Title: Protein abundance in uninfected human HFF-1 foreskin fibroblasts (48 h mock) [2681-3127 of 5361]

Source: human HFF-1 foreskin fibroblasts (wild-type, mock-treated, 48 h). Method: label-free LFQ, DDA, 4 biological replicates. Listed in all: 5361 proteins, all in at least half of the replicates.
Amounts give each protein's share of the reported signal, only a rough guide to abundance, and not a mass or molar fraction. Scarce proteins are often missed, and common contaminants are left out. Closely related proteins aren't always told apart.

RTF1 – RNA polymerase-associated protein RTF1 homolog: 27 ppm
INPPL1 – Phosphatidylinositol 3,4,5-trisphosphate 5-phosphatase 2: 27 ppm
EIF2D – Eukaryotic translation initiation factor 2D: 27 ppm
ASH2L – Set1/Ash2 histone methyltransferase complex subunit ASH2: 27 ppm
ZC3H15 – Zinc finger CCCH domain-containing protein 15: 27 ppm
AP1S1 – AP-1 complex subunit sigma-1A: 27 ppm
CDK2 – Cyclin-dependent kinase 2: 27 ppm
COPS7B – COP9 signalosome complex subunit 7b: 27 ppm
LARS2 – Leucine--tRNA ligase, mitochondrial: 27 ppm
OSBPL9 – Oxysterol-binding protein-related protein 9: 27 ppm
XRN1 – 5'-3' exoribonuclease 1: 27 ppm
NUP43 – Nucleoporin Nup43: 27 ppm
VAMP7 – Vesicle-associated membrane protein 7: 27 ppm
MAD1L1 – Mitotic spindle assembly checkpoint protein MAD1: 27 ppm
SMARCC1 – SWI/SNF complex subunit SMARCC1: 27 ppm
EOGT – EGF domain-specific O-linked N-acetylglucosamine transferase: 27 ppm
PNO1 – RNA-binding protein PNO1: 27 ppm
MAP4K5 – Mitogen-activated protein kinase kinase kinase kinase 5: 27 ppm
RIF1 – Telomere-associated protein RIF1: 27 ppm
GNL2 – Nucleolar GTP-binding protein 2: 27 ppm
SELENOM – Selenoprotein M: 27 ppm
NDUFB5 – NADH dehydrogenase [ubiquinone] 1 beta subcomplex subunit 5, mitochondrial: 27 ppm
UBE2V2 – Ubiquitin-conjugating enzyme E2 variant 2: 27 ppm
NCOA5 – Nuclear receptor coactivator 5: 27 ppm
SYNPO – Synaptopodin: 27 ppm
SAP18 – Histone deacetylase complex subunit SAP18: 27 ppm
DHX16 – Pre-mRNA-splicing factor ATP-dependent RNA helicase DHX16: 27 ppm
ITGB5 – Integrin beta-5: 27 ppm
SRPK1 – SRSF protein kinase 1: 27 ppm
RACGAP1 – Rac GTPase-activating protein 1: 27 ppm
DCPS – m7GpppX diphosphatase: 27 ppm
MRPS9 – Small ribosomal subunit protein uS9m: 27 ppm
M6PR – Cation-dependent mannose-6-phosphate receptor: 27 ppm
TYMS – Thymidylate synthase: 27 ppm
PDPR – Pyruvate dehydrogenase phosphatase regulatory subunit, mitochondrial: 27 ppm
TTYH3 – Protein tweety homolog 3: 27 ppm
SLAIN2 – SLAIN motif-containing protein 2: 27 ppm
RRP9 – U3 small nucleolar RNA-interacting protein 2: 27 ppm
DIDO1 – Death-inducer obliterator 1: 27 ppm
SCYL2 – SCY1-like protein 2: 26 ppm
GMFB – Glia maturation factor beta: 26 ppm
STBD1 – Starch-binding domain-containing protein 1: 26 ppm
AGO2 – Protein argonaute-2: 26 ppm
AGL – Glycogen debranching enzyme: 26 ppm
SVIL – Supervillin: 26 ppm
PEF1 – Peflin: 26 ppm
ADPRS – ADP-ribosylhydrolase ARH3: 26 ppm
SCFD2 – Sec1 family domain-containing protein 2: 26 ppm
RANBP6 – Ran-binding protein 6: 26 ppm
LAS1L – Ribosomal biogenesis protein LAS1L: 26 ppm
NDUFS7 – NADH dehydrogenase [ubiquinone] iron-sulfur protein 7, mitochondrial: 26 ppm
CHAMP1 – Chromosome alignment-maintaining phosphoprotein 1: 26 ppm
OCRL – Inositol polyphosphate 5-phosphatase OCRL: 26 ppm
AAMDC – Mth938 domain-containing protein: 26 ppm
LTN1 – E3 ubiquitin-protein ligase listerin: 26 ppm
ITCH – E3 ubiquitin-protein ligase Itchy homolog: 26 ppm
SLC25A10 – Mitochondrial dicarboxylate carrier: 26 ppm
ARAP1 – Arf-GAP with Rho-GAP domain, ANK repeat and PH domain-containing protein 1: 26 ppm
RND3 – Rho-related GTP-binding protein RhoE: 26 ppm
HMGN1 – Non-histone chromosomal protein HMG-14: 26 ppm
RBX1 – E3 ubiquitin-protein ligase RBX1: 26 ppm
DPY19L1 – Protein C-mannosyl-transferase DPY19L1: 26 ppm
KIF4A – Chromosome-associated kinesin KIF4A: 26 ppm
SRGAP1 – SLIT-ROBO Rho GTPase-activating protein 1: 26 ppm
RRP1 – Ribosomal RNA processing protein 1 homolog A: 26 ppm
ASCC1 – Activating signal cointegrator 1 complex subunit 1: 26 ppm
NCOR2 – Nuclear receptor corepressor 2: 26 ppm
SIGMAR1 – Sigma non-opioid intracellular receptor 1: 26 ppm
PCYT2 – Ethanolamine-phosphate cytidylyltransferase: 26 ppm
GNAQ – Guanine nucleotide-binding protein G(q) subunit alpha: 26 ppm
COG2 – Conserved oligomeric Golgi complex subunit 2: 26 ppm
MRPL50 – Large ribosomal subunit protein mL50: 26 ppm
CASP3 – Caspase-3: 26 ppm
TFAM – Transcription factor A, mitochondrial: 26 ppm
RAD21 – Double-strand-break repair protein rad21 homolog: 26 ppm
POLR2E – DNA-directed RNA polymerases I, II, and III subunit RPABC1: 26 ppm
ADAMTS1 – A disintegrin and metalloproteinase with thrombospondin motifs 1: 26 ppm
GM2A – Ganglioside GM2 activator: 26 ppm
MPZL1 – Myelin protein zero-like protein 1: 26 ppm
RNMT – mRNA cap guanine-N(7) methyltransferase: 26 ppm
TMEM126A – Transmembrane protein 126A: 26 ppm
PITPNA – Phosphatidylinositol transfer protein alpha isoform: 26 ppm
MIPEP – Mitochondrial intermediate peptidase: 26 ppm
LUC7L – Putative RNA-binding protein Luc7-like 1: 26 ppm
MAPRE2 – Microtubule-associated protein RP/EB family member 2: 26 ppm
ELN – Elastin: 26 ppm
COX20 – Cytochrome c oxidase assembly protein COX20, mitochondrial: 26 ppm
FN3KRP – Ketosamine-3-kinase: 26 ppm
STX8 – Syntaxin-8: 26 ppm
RBMS1 – RNA-binding motif, single-stranded-interacting protein 1: 25 ppm
ZPR1 – Zinc finger protein ZPR1: 25 ppm
NAXD – ATP-dependent (S)-NAD(P)H-hydrate dehydratase: 25 ppm
ABCC4 – ATP-binding cassette sub-family C member 4: 25 ppm
ATR – Serine/threonine-protein kinase ATR: 25 ppm
CERCAM – Inactive glycosyltransferase 25 family member 3: 25 ppm
MED1 – Mediator of RNA polymerase II transcription subunit 1: 25 ppm
BOP1 – Ribosome biogenesis protein BOP1: 25 ppm
HACD2 – Very-long-chain (3R)-3-hydroxyacyl-CoA dehydratase 2: 25 ppm
RABEP1 – Rab GTPase-binding effector protein 1: 25 ppm
ZEB1 – Zinc finger E-box-binding homeobox 1: 25 ppm
RBM22 – Pre-mRNA-splicing factor RBM22: 25 ppm
MRPL38 – Large ribosomal subunit protein mL38: 25 ppm
PPFIA1 – Liprin-alpha-1: 25 ppm
COG4 – Conserved oligomeric Golgi complex subunit 4: 25 ppm
UTP3 – Something about silencing protein 10: 25 ppm
MRPL43 – Large ribosomal subunit protein mL43: 25 ppm
GLRX5 – Glutaredoxin-related protein 5, mitochondrial: 25 ppm
TBC1D15 – TBC1 domain family member 15: 25 ppm
RFC3 – Replication factor C subunit 3: 25 ppm
DIMT1 – Dimethyladenosine transferase: 25 ppm
RTCA – RNA 3'-terminal phosphate cyclase: 25 ppm
GOLGA1 – Golgin subfamily A member 1: 25 ppm
MIA2 – Melanoma inhibitory activity protein 2: 25 ppm
BACC1 – BPTF-associated chromatin complex component 1: 25 ppm
LYPLA1 – Acyl-protein thioesterase 1: 25 ppm
STAG1 – Cohesin subunit SA-1: 25 ppm
SMARCA2 – SWI/SNF-related matrix-associated actin-dependent regulator of chromatin subfamily A member 2: 25 ppm
DIAPH2 – Protein diaphanous homolog 2: 25 ppm
KHDRBS3 – KH domain-containing, RNA-binding, signal transduction-associated protein 3: 25 ppm
ENDOD1 – Endonuclease domain-containing 1 protein: 25 ppm
GGCX – Vitamin K-dependent gamma-carboxylase: 25 ppm
MARCKSL1 – MARCKS-related protein: 25 ppm
NELFB – Negative elongation factor B: 25 ppm
PDE12 – 2',5'-phosphodiesterase 12: 25 ppm
PPP6C – Serine/threonine-protein phosphatase 6 catalytic subunit: 25 ppm
RNF20 – E3 ubiquitin-protein ligase BRE1A: 25 ppm
TMEM205 – Transmembrane protein 205: 25 ppm
RSF1 – Remodeling and spacing factor 1: 25 ppm
MCMBP – Mini-chromosome maintenance complex-binding protein: 25 ppm
SH3GLB2 – Endophilin-B2: 25 ppm
PPP1R14B – Protein phosphatase 1 regulatory subunit 14B: 25 ppm
MYCBP – c-Myc-binding protein: 25 ppm
LACTB2 – Endoribonuclease LACTB2: 25 ppm
DHRS3 – Short-chain dehydrogenase/reductase 3: 25 ppm
ARMT1 – Damage-control phosphatase ARMT1: 25 ppm
LIG1 – DNA ligase 1: 25 ppm
CDKN2AIPNL – CDKN2AIP N-terminal-like protein: 25 ppm
IL6ST – Interleukin-6 receptor subunit beta: 25 ppm
TRAPPC3 – Trafficking protein particle complex subunit 3: 25 ppm
WDR26 – WD repeat-containing protein 26: 25 ppm
COMMD10 – COMM domain-containing protein 10: 25 ppm
PHRF1 – PHD and RING finger domain-containing protein 1: 25 ppm
COASY – Bifunctional coenzyme A synthase: 25 ppm
CTNNBL1 – Beta-catenin-like protein 1: 25 ppm
IGBP1 – Immunoglobulin-binding protein 1: 25 ppm
UBAP2 – Ubiquitin-associated protein 2: 25 ppm
XPO5 – Exportin-5: 25 ppm
CCDC9B – Coiled-coil domain-containing protein 9B: 25 ppm
CNPY4 – Protein canopy homolog 4: 25 ppm
GNL1 – Guanine nucleotide-binding protein-like 1: 25 ppm
SLC33A1 – Acetyl-coenzyme A transporter 1: 25 ppm
PCDHGC3 – Protocadherin gamma-C3: 25 ppm
FYTTD1 – UAP56-interacting factor: 25 ppm
GSK3B – Glycogen synthase kinase-3 beta: 25 ppm
MSRA – Mitochondrial peptide methionine sulfoxide reductase: 25 ppm
ABHD16A – Phosphatidylserine lipase ABHD16A: 25 ppm
SLC9A1 – Sodium/hydrogen exchanger 1: 25 ppm
PPP4C – Serine/threonine-protein phosphatase 4 catalytic subunit: 25 ppm
CHMP2A – Charged multivesicular body protein 2a: 24 ppm
MCAM – Cell surface glycoprotein MUC18: 24 ppm
MICALL1 – MICAL-like protein 1: 24 ppm
ECHDC1 – Ethylmalonyl-CoA decarboxylase: 24 ppm
TNPO2 – Transportin-2: 24 ppm
ACBD5 – Acyl-CoA-binding domain-containing protein 5: 24 ppm
MAPKAPK2 – MAP kinase-activated protein kinase 2: 24 ppm
PSMG2 – Proteasome assembly chaperone 2: 24 ppm
CAMK2G – Calcium/calmodulin-dependent protein kinase type II subunit gamma: 24 ppm
STRN4 – Striatin-4: 24 ppm
POLR1C – DNA-directed RNA polymerases I and III subunit RPAC1: 24 ppm
NPC2 – NPC intracellular cholesterol transporter 2: 24 ppm
PLCD1 – 1-phosphatidylinositol 4,5-bisphosphate phosphodiesterase delta-1: 24 ppm
PPIL4 – Peptidyl-prolyl cis-trans isomerase-like 4: 24 ppm
NQO2 – Ribosyldihydronicotinamide dehydrogenase [quinone]: 24 ppm
TOM1L2 – TOM1-like protein 2: 24 ppm
MRPS26 – Small ribosomal subunit protein mS26: 24 ppm
ABCB7 – Iron-sulfur clusters transporter ABCB7, mitochondrial: 24 ppm
MARK2 – Serine/threonine-protein kinase MARK2: 24 ppm
STX18 – Syntaxin-18: 24 ppm
EXOSC4 – Exosome complex component RRP41: 24 ppm
RP2 – Protein XRP2: 24 ppm
LSM1 – U6 snRNA-associated Sm-like protein LSm1: 24 ppm
DDX39A – ATP-dependent RNA helicase DDX39A: 24 ppm
ARMCX1 – Armadillo repeat-containing X-linked protein 1: 24 ppm
CSK – Tyrosine-protein kinase CSK: 24 ppm
SYAP1 – Synapse-associated protein 1: 24 ppm
THYN1 – Thymocyte nuclear protein 1: 24 ppm
ORMDL2 – ORM1-like protein 2: 24 ppm
PHAX – Phosphorylated adapter RNA export protein: 24 ppm
SAMD9 – Sterile alpha motif domain-containing protein 9: 24 ppm
ICMT – Protein-S-isoprenylcysteine O-methyltransferase: 24 ppm
AARS2 – Alanine--tRNA ligase, mitochondrial: 24 ppm
CDIPT – CDP-diacylglycerol--inositol 3-phosphatidyltransferase: 24 ppm
RAC2 – Ras-related C3 botulinum toxin substrate 2: 24 ppm
ADRM1 – Proteasomal ubiquitin receptor ADRM1: 24 ppm
FMN2 – Formin-2: 24 ppm
MRPL27 – Large ribosomal subunit protein bL27m: 24 ppm
MRPL17 – Large ribosomal subunit protein bL17m: 24 ppm
WDR77 – Methylosome protein WDR77: 24 ppm
SRPK2 – SRSF protein kinase 2: 24 ppm
PPP3R1 – Calcineurin subunit B type 1: 24 ppm
TIGAR – Fructose-2,6-bisphosphatase TIGAR: 24 ppm
PAIP1 – Polyadenylate-binding protein-interacting protein 1: 24 ppm
CD2AP – CD2-associated protein: 24 ppm
CHMP5 – Charged multivesicular body protein 5: 24 ppm
RABEP2 – Rab GTPase-binding effector protein 2: 24 ppm
FOCAD – Focadhesin: 24 ppm
PCID2 – PCI domain-containing protein 2: 24 ppm
NTPCR – Cancer-related nucleoside-triphosphatase: 24 ppm
RRS1 – Ribosome biogenesis regulatory protein homolog: 24 ppm
SQLE – Squalene monooxygenase: 24 ppm
MRPL19 – Large ribosomal subunit protein bL19m: 24 ppm
KIF23 – Kinesin-like protein KIF23: 24 ppm
CLEC16A – Protein CLEC16A: 24 ppm
ZCCHC8 – Zinc finger CCHC domain-containing protein 8: 24 ppm
VPS13A – Intermembrane lipid transfer protein VPS13A: 23 ppm
CD151 – CD151 antigen: 23 ppm
NIPSNAP2 – Protein NipSnap homolog 2: 23 ppm
CHMP4A – Charged multivesicular body protein 4a: 23 ppm
MAD2L1 – Mitotic spindle assembly checkpoint protein MAD2A: 23 ppm
DNM1 – Dynamin-1: 23 ppm
AGPAT1 – 1-acyl-sn-glycerol-3-phosphate acyltransferase alpha: 23 ppm
DERL1 – Derlin-1: 23 ppm
USP8 – Ubiquitin carboxyl-terminal hydrolase 8: 23 ppm
TMEM106B – Transmembrane protein 106B: 23 ppm
ADISSP – Adipose-secreted signaling protein: 23 ppm
MRPL22 – Large ribosomal subunit protein uL22m: 23 ppm
HEXIM1 – Protein HEXIM1: 23 ppm
IMPA1 – Inositol monophosphatase 1: 23 ppm
NUP58 – Nucleoporin p58/p45: 23 ppm
AGPAT3 – 1-acyl-sn-glycerol-3-phosphate acyltransferase gamma: 23 ppm
CCDC158 – Coiled-coil domain-containing protein 158: 23 ppm
CPNE2 – Copine-2: 23 ppm
MRPS30 – Large ribosomal subunit protein mL65: 23 ppm
NDUFB8 – NADH dehydrogenase [ubiquinone] 1 beta subcomplex subunit 8, mitochondrial: 23 ppm
PSMB9 – Proteasome subunit beta type-9: 23 ppm
CIAPIN1 – Anamorsin: 23 ppm
DPF2 – Zinc finger protein ubi-d4: 23 ppm
LANCL2 – LanC-like protein 2: 23 ppm
UBE4A – Ubiquitin conjugation factor E4 A: 23 ppm
SF3B6 – Splicing factor 3B subunit 6: 23 ppm
MARCHF5 – E3 ubiquitin-protein ligase MARCHF5: 23 ppm
SNRPC – U1 small nuclear ribonucleoprotein C: 23 ppm
SLC25A20 – Mitochondrial carnitine/acylcarnitine carrier protein: 23 ppm
HSPBP1 – Hsp70-binding protein 1: 23 ppm
TAOK1 – Serine/threonine-protein kinase TAO1: 23 ppm
DBT – Lipoamide acyltransferase component of branched-chain alpha-keto acid dehydrogenase complex, mitochondrial: 23 ppm
UBR1 – E3 ubiquitin-protein ligase UBR1: 23 ppm
CSNK1G3 – Casein kinase I isoform gamma-3: 23 ppm
TIMP3 – Metalloproteinase inhibitor 3: 23 ppm
NDRG3 – Protein NDRG3: 23 ppm
BID – BH3-interacting domain death agonist: 23 ppm
MRPS34 – Small ribosomal subunit protein mS34: 23 ppm
MRPS2 – Small ribosomal subunit protein uS2m: 23 ppm
OGA – Protein O-GlcNAcase: 23 ppm
EDC3 – Enhancer of mRNA-decapping protein 3: 23 ppm
NF2 – Merlin: 23 ppm
SEPTIN6 – Septin-6: 23 ppm
KLC2 – Kinesin light chain 2: 23 ppm
TCEAL3/TCEAL5 – Transcription elongation factor A protein-like 3: 23 ppm
PPP4R2 – Serine/threonine-protein phosphatase 4 regulatory subunit 2: 23 ppm
RAB8B – Ras-related protein Rab-8B: 23 ppm
LSG1 – Large subunit GTPase 1 homolog: 23 ppm
PLA2G15 – Lysosomal phospholipase A and acyltransferase: 23 ppm
TEX264 – Testis-expressed protein 264: 23 ppm
SDF2L1 – Stromal cell-derived factor 2-like protein 1: 23 ppm
TOMM20 – Mitochondrial import receptor subunit TOM20 homolog: 23 ppm
RELCH – RAB11-binding protein RELCH: 23 ppm
SDF2 – Stromal cell-derived factor 2: 22 ppm
CYB5R2 – NADH-cytochrome b5 reductase 2: 22 ppm
CCNK – Cyclin-K: 22 ppm
ZC3HAV1L – Zinc finger CCCH-type antiviral protein 1-like: 22 ppm
NELFA – Negative elongation factor A: 22 ppm
DDX10 – Probable ATP-dependent RNA helicase DDX10: 22 ppm
TM9SF1 – Transmembrane 9 superfamily member 1: 22 ppm
MRPL41 – Large ribosomal subunit protein mL41: 22 ppm
MRPS5 – Small ribosomal subunit protein uS5m: 22 ppm
MASP1 – Mannan-binding lectin serine protease 1: 22 ppm
IMP3 – U3 small nucleolar ribonucleoprotein protein IMP3: 22 ppm
GOLM2 – Protein GOLM2: 22 ppm
TXNDC15 – Thioredoxin domain-containing protein 15: 22 ppm
NOP14 – Nucleolar protein 14: 22 ppm
PKN1 – Serine/threonine-protein kinase N1: 22 ppm
CCDC25 – Coiled-coil domain-containing protein 25: 22 ppm
VPS18 – Vacuolar protein sorting-associated protein 18 homolog: 22 ppm
TMX4 – Thioredoxin-related transmembrane protein 4: 22 ppm
BRCC3 – Lys-63-specific deubiquitinase BRCC36: 22 ppm
DNTTIP2 – Deoxynucleotidyltransferase terminal-interacting protein 2: 22 ppm
WDR46 – WD repeat-containing protein 46: 22 ppm
IRF2BPL – Probable E3 ubiquitin-protein ligase IRF2BPL: 22 ppm
H2AC21 – Histone H2A type 2-B: 22 ppm
GMPR2 – GMP reductase 2: 22 ppm
POLD1 – DNA polymerase delta catalytic subunit: 22 ppm
GULP1 – PTB domain-containing engulfment adapter protein 1: 22 ppm
CWC15 – Spliceosome-associated protein CWC15 homolog: 22 ppm
VPS33B – Vacuolar protein sorting-associated protein 33B: 22 ppm
SLIT2 – Slit homolog 2 protein: 22 ppm
PQBP1 – Polyglutamine-binding protein 1: 22 ppm
MRPL58 – Large ribosomal subunit protein mL62: 22 ppm
L1CAM – Neural cell adhesion molecule L1: 22 ppm
GMDS – GDP-mannose 4,6 dehydratase: 22 ppm
PFDN4 – Prefoldin subunit 4: 22 ppm
CFAP20 – Cilia- and flagella-associated protein 20: 22 ppm
EML2 – Echinoderm microtubule-associated protein-like 2: 22 ppm
EEFSEC – Selenocysteine-specific elongation factor: 22 ppm
GPSM1 – G-protein-signaling modulator 1: 22 ppm
UTP18 – U3 small nucleolar RNA-associated protein 18 homolog: 22 ppm
SACS – Sacsin: 22 ppm
LMF2 – Lipase maturation factor 2: 22 ppm
OXTR – Oxytocin receptor: 22 ppm
CYP20A1 – Cytochrome P450 20A1: 22 ppm
ARL8A – ADP-ribosylation factor-like protein 8A: 22 ppm
IRF2BP2 – Interferon regulatory factor 2-binding protein 2: 22 ppm
PPP4R3A – Serine/threonine-protein phosphatase 4 regulatory subunit 3A: 22 ppm
RHOT2 – Mitochondrial Rho GTPase 2: 22 ppm
RPRD2 – Regulation of nuclear pre-mRNA domain-containing protein 2: 22 ppm
AATF – Protein AATF: 22 ppm
ARFIP2 – Arfaptin-2: 21 ppm
ARHGEF40 – Rho guanine nucleotide exchange factor 40: 21 ppm
RUFY1 – RUN and FYVE domain-containing protein 1: 21 ppm
NEDD8 – Ubiquitin-like protein NEDD8: 21 ppm
ZC3H7A – Zinc finger CCCH domain-containing protein 7A: 21 ppm
EBP – 3-beta-hydroxysteroid-Delta(8),Delta(7)-isomerase: 21 ppm
MOB4 – MOB-like protein phocein: 21 ppm
RINT1 – RAD50-interacting protein 1: 21 ppm
KNTC1 – Kinetochore-associated protein 1: 21 ppm
TKFC – Triokinase/FMN cyclase: 21 ppm
AK5 – Adenylate kinase isoenzyme 5: 21 ppm
CMTR1 – Cap-specific mRNA (nucleoside-2'-O-)-methyltransferase 1: 21 ppm
LPCAT3 – Lysophospholipid acyltransferase 5: 21 ppm
FAM114A2 – Protein FAM114A2: 21 ppm
SAFB2 – Scaffold attachment factor B2: 21 ppm
KIF20A – Kinesin-like protein KIF20A: 21 ppm
TBCE – Tubulin-specific chaperone E: 21 ppm
PSMF1 – Proteasome inhibitor PI31 subunit: 21 ppm
MRPL14 – Large ribosomal subunit protein uL14m: 21 ppm
ZNF512 – Zinc finger protein 512: 21 ppm
TRPM4 – Transient receptor potential cation channel subfamily M member 4: 21 ppm
COBLL1 – Cordon-bleu protein-like 1: 21 ppm
FAM162A – Protein FAM162A: 21 ppm
FAR1 – Fatty acyl-CoA reductase 1: 21 ppm
SARS2 – Serine--tRNA ligase, mitochondrial: 21 ppm
HEATR3 – HEAT repeat-containing protein 3: 21 ppm
RPL26L1 – Ribosomal protein uL24-like: 21 ppm
WLS – Protein wntless homolog: 21 ppm
LRRC8A – Volume-regulated anion channel subunit LRRC8A: 21 ppm
UBXN6 – UBX domain-containing protein 6: 21 ppm
POGZ – Pogo transposable element with ZNF domain: 21 ppm
GNE – Bifunctional UDP-N-acetylglucosamine 2-epimerase/N-acetylmannosamine kinase: 21 ppm
PPP1R12C – Protein phosphatase 1 regulatory subunit 12C: 21 ppm
EMG1 – Ribosomal RNA small subunit methyltransferase NEP1: 21 ppm
CDC16 – Cell division cycle protein 16 homolog: 21 ppm
REEP3 – Receptor expression-enhancing protein 3: 21 ppm
SLC6A6 – Sodium- and chloride-dependent taurine transporter: 21 ppm
CHLSN – Protein cholesin: 21 ppm
PSME4 – Proteasome activator complex subunit 4: 21 ppm
SRGAP2 – SLIT-ROBO Rho GTPase-activating protein 2: 21 ppm
SIRPA/SIRPB1 – Tyrosine-protein phosphatase non-receptor type substrate 1: 21 ppm
RABL6 – Rab-like protein 6: 21 ppm
NCOA7 – Nuclear receptor coactivator 7: 21 ppm
NUDCD3 – NudC domain-containing protein 3: 21 ppm
SUPV3L1 – ATP-dependent RNA helicase SUPV3L1, mitochondrial: 21 ppm
PPP1R21 – Protein phosphatase 1 regulatory subunit 21: 21 ppm
SLC44A1 – Choline transporter-like protein 1: 21 ppm
VPS50 – Syndetin: 21 ppm
ATL1 – Atlastin-1: 21 ppm
BICC1 – Protein bicaudal C homolog 1: 21 ppm
INTS3 – Integrator complex subunit 3: 21 ppm
MBD2 – Methyl-CpG-binding domain protein 2: 21 ppm
PNKP – Bifunctional polynucleotide phosphatase/kinase: 21 ppm
MRPL47 – Large ribosomal subunit protein uL29m: 21 ppm
ILKAP – Integrin-linked kinase-associated serine/threonine phosphatase 2C: 21 ppm
FUT8 – Alpha-(1,6)-fucosyltransferase: 21 ppm
SNAP29 – Synaptosomal-associated protein 29: 21 ppm
BTAF1 – TATA-binding protein-associated factor 172: 20 ppm
NT5DC1 – 5'-nucleotidase domain-containing protein 1: 20 ppm
LAMA4 – Laminin subunit alpha-4: 20 ppm
SPRYD4 – SPRY domain-containing protein 4: 20 ppm
MRPS25 – Small ribosomal subunit protein mS25: 20 ppm
TMEM245 – Transmembrane protein 245: 20 ppm
DR1 – Protein Dr1: 20 ppm
GNAI3 – Guanine nucleotide-binding protein G(i) subunit alpha-3: 20 ppm
VMP1 – Vacuole membrane protein 1: 20 ppm
MRPL57 – Large ribosomal subunit protein mL63: 20 ppm
RBM27 – RNA-binding protein 27: 20 ppm
UBE2H – Ubiquitin-conjugating enzyme E2 H: 20 ppm
VPS37A – Vacuolar protein sorting-associated protein 37A: 20 ppm
LRBA – Lipopolysaccharide-responsive and beige-like anchor protein: 20 ppm
PPP4R1 – Serine/threonine-protein phosphatase 4 regulatory subunit 1: 20 ppm
PIP5K1C – Phosphatidylinositol 4-phosphate 5-kinase type-1 gamma: 20 ppm
PIP4K2B – Phosphatidylinositol 5-phosphate 4-kinase type-2 beta: 20 ppm
CORO7/PAM16 – Coronin-7: 20 ppm
WDR6 – tRNA (34-2'-O)-methyltransferase regulator WDR6: 20 ppm
PDHX – Pyruvate dehydrogenase protein X component, mitochondrial: 20 ppm
NT5C3A – Cytosolic 5'-nucleotidase 3A: 20 ppm
MRPL46 – Large ribosomal subunit protein mL46: 20 ppm
DEGS1 – Sphingolipid delta(4)-desaturase DES1: 20 ppm
NIP7 – 60S ribosome subunit biogenesis protein NIP7 homolog: 20 ppm
MINPP1 – Multiple inositol polyphosphate phosphatase 1: 20 ppm
EHHADH – Peroxisomal bifunctional enzyme: 20 ppm
QSOX2 – Sulfhydryl oxidase 2: 20 ppm
HDHD5 – Haloacid dehalogenase-like hydrolase domain-containing 5: 20 ppm
EML3 – Echinoderm microtubule-associated protein-like 3: 20 ppm
SLC44A2 – Choline transporter-like protein 2: 20 ppm
TPMT – Thiopurine S-methyltransferase: 20 ppm
TRIM16/TRIM16L – Tripartite motif-containing protein 16: 20 ppm
SENP3 – Sentrin-specific protease 3: 20 ppm
ALG1 – Chitobiosyldiphosphodolichol beta-mannosyltransferase: 20 ppm
BABAM2 – BRISC and BRCA1-A complex member 2: 20 ppm
NOP16 – Nucleolar protein 16: 20 ppm
STAMBP – STAM-binding protein: 20 ppm
UFC1 – Ubiquitin-fold modifier-conjugating enzyme 1: 20 ppm
PRKG1 – cGMP-dependent protein kinase 1: 20 ppm
UTP4 – U3 small nucleolar RNA-associated protein 4 homolog: 20 ppm
HOMER3 – Homer protein homolog 3: 20 ppm
MFN1 – Mitofusin-1: 20 ppm
SLC39A14 – Metal cation symporter ZIP14: 20 ppm
LAMTOR2 – Ragulator complex protein LAMTOR2: 20 ppm
COL7A1 – Collagen alpha-1(VII) chain: 20 ppm
CDC42EP3 – Cdc42 effector protein 3: 20 ppm
UPF2 – Regulator of nonsense transcripts 2: 20 ppm
CTR9 – RNA polymerase-associated protein CTR9 homolog: 20 ppm
SMPD1 – Sphingomyelin phosphodiesterase: 20 ppm
CIT – Citron Rho-interacting kinase: 20 ppm
FABP5 – Fatty acid-binding protein 5: 20 ppm
NEGR1 – Neuronal growth regulator 1: 20 ppm
CBX1 – Chromobox protein homolog 1: 20 ppm
SUGP2 – SURP and G-patch domain-containing protein 2: 20 ppm
COPZ2 – Coatomer subunit zeta-2: 20 ppm
SYNGR1 – Synaptogyrin-1: 20 ppm
TRMT5 – tRNA (guanine(37)-N(1))-methyltransferase: 20 ppm
VRK2 – Serine/threonine-protein kinase VRK2: 20 ppm
CDC27 – Cell division cycle protein 27 homolog: 20 ppm
TTC1 – Tetratricopeptide repeat protein 1: 20 ppm
CNPY3 – Protein canopy homolog 3: 20 ppm
ARB2A – Cotranscriptional regulator ARB2A: 19 ppm
DPM3 – Dolichol-phosphate mannosyltransferase subunit 3: 19 ppm
RBM19 – Probable RNA-binding protein 19: 19 ppm
VPS26B – Vacuolar protein sorting-associated protein 26B: 19 ppm
CTSL – Procathepsin L: 19 ppm
MRPL21 – Large ribosomal subunit protein bL21m: 19 ppm
TERF2IP – Telomeric repeat-binding factor 2-interacting protein 1: 19 ppm
ETFDH – Electron transfer flavoprotein-ubiquinone oxidoreductase, mitochondrial: 19 ppm
IDI1 – Isopentenyl-diphosphate Delta-isomerase 1: 19 ppm
PTGR3 – Prostaglandin reductase 3: 19 ppm
DNAJC1 – DnaJ homolog subfamily C member 1: 19 ppm
ABI2 – Abl interactor 2: 19 ppm
SMS – Spermine synthase: 19 ppm